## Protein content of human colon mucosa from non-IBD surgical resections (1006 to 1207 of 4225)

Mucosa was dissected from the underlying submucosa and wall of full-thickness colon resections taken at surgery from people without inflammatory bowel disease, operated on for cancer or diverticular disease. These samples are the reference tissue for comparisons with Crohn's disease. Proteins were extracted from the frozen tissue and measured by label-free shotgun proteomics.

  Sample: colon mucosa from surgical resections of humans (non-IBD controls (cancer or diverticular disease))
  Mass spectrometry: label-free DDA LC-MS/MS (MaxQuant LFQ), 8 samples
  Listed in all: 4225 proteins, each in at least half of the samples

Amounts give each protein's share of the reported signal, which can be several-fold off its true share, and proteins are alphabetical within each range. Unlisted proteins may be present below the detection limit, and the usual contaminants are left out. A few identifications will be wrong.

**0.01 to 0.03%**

| gene | description |
| --- | --- |
| AFM | Afamin |
| ALDH3A2 | Aldehyde dehydrogenase family 3 member A2 |
| AMBP | Protein AMBP |
| ANP32B | Acidic leucine-rich nuclear phosphoprotein 32 family member B |
| AP1G1 | AP-1 complex subunit gamma-1 |
| API5 | Apoptosis inhibitor 5 |
| APOE | Apolipoprotein E |
| ASPN | Asporin |
| ATP5ME | ATP synthase F(0) complex subunit e, mitochondrial |
| ATP6V1B2 | V-type proton ATPase subunit B, brain isoform |
| BDH1 | D-beta-hydroxybutyrate dehydrogenase, mitochondrial |
| BPNT1 | 3'(2'),5'-bisphosphate nucleotidase 1 |
| C5 | Complement C5 |
| CALU | Calumenin |
| CASK | Peripheral plasma membrane protein CASK |
| CAVIN2 | Caveolae-associated protein 2 |
| CD163 | Scavenger receptor cysteine-rich type 1 protein M130 |
| CD44 | CD44 antigen |
| CHMP4B | Charged multivesicular body protein 4b |
| CLDN3 | Claudin-3 |
| CLIC4 | Chloride intracellular channel protein 4 |
| CLTA | Clathrin light chain A |
| CNN3 | Calponin-3 |
| CNP | 2',3'-cyclic-nucleotide 3'-phosphodiesterase |
| COPZ1 | Coatomer subunit zeta-1 |
| CPA3 | Mast cell carboxypeptidase A |
| CRK | Adapter molecule crk |
| DAZAP1 | DAZ-associated protein 1 |
| DCXR | L-xylulose reductase |
| DDX46 | Probable ATP-dependent RNA helicase DDX46 |
| DEK | Protein DEK |
| DIAPH1 | Protein diaphanous homolog 1 |
| EHHADH | Peroxisomal bifunctional enzyme |
| EIF3H | Eukaryotic translation initiation factor 3 subunit H |
| EIF6 | Eukaryotic translation initiation factor 6 |
| ELAVL1 | ELAV-like protein 1 |
| ENSP00000249760 |  |
| ENSP00000440222 |  |
| ETF1 | Eukaryotic peptide chain release factor subunit 1 |
| ETFDH | Electron transfer flavoprotein-ubiquinone oxidoreductase, mitochondrial |
| FAM3D | Protein FAM3D |
| FAM98B | Protein FAM98B |
| FARSA | Phenylalanine--tRNA ligase alpha subunit |
| FERMT3 | Fermitin family homolog 3 |
| FSCN1 | Fascin |
| G3BP1 | Ras GTPase-activating protein-binding protein 1 |
| GALM | Galactose mutarotase |
| GDI1 | Rab GDP dissociation inhibitor alpha |
| GFUS | GDP-L-fucose synthase |
| GGCT | Gamma-glutamylcyclotransferase |
| GGH | Gamma-glutamyl hydrolase |
| GOLIM4 | Golgi integral membrane protein 4 |
| GPX1 | Glutathione peroxidase 1 |
| HARS1 | Histidine--tRNA ligase, cytoplasmic |
| HCFC1 | Host cell factor 1 |
| HLA-DRB1 | HLA class II histocompatibility antigen, DRB1 beta chain |
| HNRNPH3 | Heterogeneous nuclear ribonucleoprotein H3 |
| HSPH1 | Heat shock protein 105 kDa |
| HUWE1 | E3 ubiquitin-protein ligase HUWE1 |
| IARS1 | Isoleucine--tRNA ligase, cytoplasmic |
| IDH3B | Isocitrate dehydrogenase [NAD] subunit beta, mitochondrial |
| IGF2R | Cation-independent mannose-6-phosphate receptor |
| INF2 | Inverted formin-2 |
| IPO5 | Importin-5 |
| IST1 | IST1 homolog |
| ITGA2 | Integrin alpha-2 |
| ITLN2 | Intelectin-2 |
| KANK2 | KN motif and ankyrin repeat domain-containing protein 2 |
| KPNA4 | Importin subunit alpha-3 |
| L1TD1 | LINE-1 type transposase domain-containing protein 1 |
| LAD1 | Ladinin-1 |
| LAMB1 | Laminin subunit beta-1 |
| LARS1 | Leucine--tRNA ligase, cytoplasmic |
| LBR | Delta(14)-sterol reductase LBR |
| LGMN | Legumain |
| LRG_1p1 |  |
| LRRFIP1 | Leucine-rich repeat flightless-interacting protein 1 |
| MAP4 | Microtubule-associated protein 4 |
| MAPK3 | Mitogen-activated protein kinase 3 |
| MARS1 | Methionine--tRNA ligase, cytoplasmic |
| MAVS | Mitochondrial antiviral-signaling protein |
| MOGS | Mannosyl-oligosaccharide glucosidase |
| MYDGF | Myeloid-derived growth factor |
| MYL9 | Myosin regulatory light polypeptide 9 |
| NAGK | N-acetyl-D-glucosamine kinase |
| NAP1L4 | Nucleosome assembly protein 1-like 4 |
| NCKAP1 | Nck-associated protein 1 |
| NDRG2 | Protein NDRG2 |
| NDUFA5 | NADH dehydrogenase [ubiquinone] 1 alpha subcomplex subunit 5 |
| NDUFA7 | NADH dehydrogenase [ubiquinone] 1 alpha subcomplex subunit 7 |
| OLA1 | Obg-like ATPase 1 |
| OPA1 | Dynamin-like GTPase OPA1, mitochondrial |
| OSBP | Oxysterol-binding protein 1 |
| PARVA | Alpha-parvin |
| PCBP2 | Poly(rC)-binding protein 2 |
| PCMT1 | Protein-L-isoaspartate(D-aspartate) O-methyltransferase |
| PDIA5 | Protein disulfide-isomerase A5 |
| PGRMC2 | Membrane-associated progesterone receptor component 2 |
| PPP2CB | Serine/threonine-protein phosphatase 2A catalytic subunit beta isoform |
| PRKAR1A | cAMP-dependent protein kinase type I-alpha regulatory subunit |
| PRMT1 | Protein arginine N-methyltransferase 1 |
| PSMA2 | Proteasome subunit alpha type-2 |
| PSMA3 | Proteasome subunit alpha type-3 |
| PSMC1 | 26S proteasome regulatory subunit 4 |
| PSMD3 | 26S proteasome non-ATPase regulatory subunit 3 |
| PSMD4 | 26S proteasome non-ATPase regulatory subunit 4 |
| PSMD6 | 26S proteasome non-ATPase regulatory subunit 6 |
| PSMD9 | 26S proteasome non-ATPase regulatory subunit 9 |
| PTPN6 | Tyrosine-protein phosphatase non-receptor type 6 |
| RBM8A | RNA-binding protein 8A |
| RNASET2 | Ribonuclease T2 |
| RPL19 | Large ribosomal subunit protein eL19 |
| RPL24 | Large ribosomal subunit protein eL24 |
| RPL34 | Large ribosomal subunit protein eL34 |
| RTN3 | Reticulon-3 |
| RUVBL1 | RuvB-like 1 |
| SAMM50 | Sorting and assembly machinery component 50 homolog |
| SCFD1 | Sec1 family domain-containing protein 1 |
| SCIN | Scinderin |
| SEC11C | Signal peptidase complex catalytic subunit SEC11C |
| SEC13 | Protein SEC13 homolog |
| SEC23A | Protein transport protein Sec23A |
| SEC24C | Protein transport protein Sec24C |
| SF1 | Splicing factor 1 |
| SHMT2 | Serine hydroxymethyltransferase, mitochondrial |
| SLC25A13 | Electrogenic aspartate/glutamate antiporter SLC25A13, mitochondrial |
| SLC26A3 | Chloride anion exchanger |
| SLMAP | Sarcolemmal membrane-associated protein |
| SNRNP70 | U1 small nuclear ribonucleoprotein 70 kDa |
| SNRPD2 | Small nuclear ribonucleoprotein Sm D2 |
| SNX12 | Sorting nexin-12 |
| SNX5 | Sorting nexin-5 |
| SOD3 | Extracellular superoxide dismutase [Cu-Zn] |
| SPCS1 | Signal peptidase complex subunit 1 |
| SSR4 | Translocon-associated protein subunit delta |
| STAT1 | Signal transducer and activator of transcription 1-alpha/beta |
| SUGT1 | Protein SGT1 homolog |
| TAPBP | Tapasin |
| TARDBP | TAR DNA-binding protein 43 |
| TFAM | Transcription factor A, mitochondrial |
| TFG | Protein TFG |
| THRAP3 | Thyroid hormone receptor-associated protein 3 |
| TJP2 | Tight junction protein 2 |
| TMED7 | Transmembrane emp24 domain-containing protein 7 |
| TMX1 | Thioredoxin-related transmembrane protein 1 |
| TOP1 | DNA topoisomerase 1 |
| TPD52L2 | Tumor protein D54 |
| TPM1 | Tropomyosin alpha-1 chain |
| TPMT | Thiopurine S-methyltransferase |
| TSN | Translin |
| TWF1 | Twinfilin-1 |
| TXNDC17 | Thioredoxin domain-containing protein 17 |
| TXNRD1 | Thioredoxin reductase 1, cytoplasmic |
| U2AF2 | Splicing factor U2AF 65 kDa subunit |
| UBR4 | E3 ubiquitin-protein ligase UBR4 |
| UFL1 | E3 UFM1-protein ligase 1 |
| UPF1 | Regulator of nonsense transcripts 1 |
| VAPB | Vesicle-associated membrane protein-associated protein B/C |
| VPS4B | Vacuolar protein sorting-associated protein 4B |
| VWA5A | von Willebrand factor A domain-containing protein 5A |
| XPO1 | Exportin-1 |

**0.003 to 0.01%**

| gene name | protein name |
| --- | --- |
| ABCE1 | ATP-binding cassette sub-family E member 1 |
| ABHD11 | sn-1-specific diacylglycerol lipase ABHD11 |
| ACAT2 | Acetyl-CoA acetyltransferase, cytosolic |
| ALDH1L1 | Cytosolic 10-formyltetrahydrofolate dehydrogenase |
| ALDOC | Fructose-bisphosphate aldolase C |
| AP3B1 | AP-3 complex subunit beta-1 |
| BCAT2 | Branched-chain-amino-acid aminotransferase, mitochondrial |
| C1QC | Complement C1q subcomponent subunit C |
| CAPN5 | Calpain-5 |
| CAPRIN1 | Caprin-1 |
| DCTPP1 | dCTP pyrophosphatase 1 |
| DKC1 | H/ACA ribonucleoprotein complex subunit DKC1 |
| DMD | Dystrophin |
| DNPEP | Aspartyl aminopeptidase |
| EIF5 | Eukaryotic translation initiation factor 5 |
| ENSP00000225426 |  |
| ENSP00000358417 |  |
| F11R | Junctional adhesion molecule A |
| GRHPR | Glyoxylate reductase/hydroxypyruvate reductase |
| ITPR3 | Inositol 1,4,5-trisphosphate-gated calcium channel ITPR3 |
| LSP1 | Lymphocyte-specific protein 1 |
| MCM5 | DNA replication licensing factor MCM5 |
| MUC5B | Mucin-5B |
| NCAM1 | Neural cell adhesion molecule 1 |
| NDUFS6 | NADH dehydrogenase [ubiquinone] iron-sulfur protein 6, mitochondrial |
| NIBAN1 | Protein Niban 1 |
| NIPSNAP3A | Protein NipSnap homolog 3A |
| NUTF2 | Nuclear transport factor 2 |
| PEPD | Xaa-Pro dipeptidase |
| PFKFB2 | 6-phosphofructo-2-kinase/fructose-2,6-bisphosphatase 2 |
| PML | Protein PML |
| POR | NADPH--cytochrome P450 reductase |
| PSMB7 | Proteasome subunit beta type-7 |
| RPL36 | Large ribosomal subunit protein eL36 |
| RPL9 | Large ribosomal subunit protein uL6 |
| SCAMP2 | Secretory carrier-associated membrane protein 2 |
| SH3GLB2 | Endophilin-B2 |
| SH3KBP1 | SH3 domain-containing kinase-binding protein 1 |
| SLC25A20 | Mitochondrial carnitine/acylcarnitine carrier protein |
| TKFC | Triokinase/FMN cyclase |
| USP9X | Ubiquitin carboxyl-terminal hydrolase 9X |